== ATP synthase subunit alpha (atpA) in Mycobacterium tuberculosis ==

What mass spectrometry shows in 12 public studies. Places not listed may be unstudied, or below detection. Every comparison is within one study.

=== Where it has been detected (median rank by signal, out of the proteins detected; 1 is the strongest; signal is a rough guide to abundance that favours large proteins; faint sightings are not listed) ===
cultured cells  #25 of 2000 (11 studies, middle half 18 to 47)

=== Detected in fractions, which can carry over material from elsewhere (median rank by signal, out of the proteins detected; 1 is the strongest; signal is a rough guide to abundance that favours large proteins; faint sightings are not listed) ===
cultured cells, culture medium  #150 of 760 (2 studies, 120 to 170)

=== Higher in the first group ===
zinc-limited vs zinc-replete medium, in Mycobacterium tuberculosis H37Rv cultures in Sauton's medium: 2.2× (n=3)

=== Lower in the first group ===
acid stress pH 4.5 vs pH 6.5, in culture filtrate of Mycobacterium tuberculosis clinical isolate S169 cultures: 4× (n=3)